Title: Tetratricopeptide repeat protein 21A (TTC21A) in Homo sapiens

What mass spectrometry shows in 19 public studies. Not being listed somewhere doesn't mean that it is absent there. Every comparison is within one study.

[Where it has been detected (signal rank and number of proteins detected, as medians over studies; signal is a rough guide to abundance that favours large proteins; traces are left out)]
- testis: #860 of 5700 (1 study)
- prostate cancer cells: #2400 of 9600 (1 study)
- sperm: #1800 of 5000 (5 studies, 1500 to 2300)
- MO3.13 cells: #1100 of 1700 (1 study)
- MV4-11 cells: #2400 of 8100 (2 studies, 1200 to 3500)
- A2780 cells: #2300 of 7300 (1 study)
- bronchial epithelial cells: #2100 of 3700 (1 study)
- interventricular septum: #2900 of 5400 (1 study)
- A673 cells: #3900 of 6300 (1 study)
- HCT116 cells: #5000 of 8300 (1 study)
- endothelial colony forming cells: #5100 of 8300 (1 study)

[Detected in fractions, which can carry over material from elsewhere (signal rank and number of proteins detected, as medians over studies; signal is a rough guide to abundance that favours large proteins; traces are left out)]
- T47D cells, mitochondria: #540 of 2100 (1 study)
- C-33 A cells, cytoplasm: #600 of 2300 (1 study)

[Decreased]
- auxin-induced UPF1 depletion (24 h) vs DMSO, in human HCT116 cells with auxin-inducible degron-tagged UPF1: 2.7x (n=4)

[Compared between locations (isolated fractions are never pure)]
- FOXJ1-positive vs FOXJ1-negative epithelium, in laser-microdissected epithelial cells from human fallopian tube lesions and high-grade serous carcinoma: 1.7x higher (n=25)